**Neurospora crassa frh – FRQ-interacting RNA helicase [Q1K502]**

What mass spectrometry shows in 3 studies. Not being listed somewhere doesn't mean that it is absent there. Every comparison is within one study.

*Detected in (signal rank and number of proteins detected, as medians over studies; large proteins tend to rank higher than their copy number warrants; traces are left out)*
- mycelium	rank 1500 of 3600 (1 study)
- conidia	rank 1600 of 3600 (1 study)
- cultured cells	rank 1600 of 3200 (2 studies, 820 to 2400)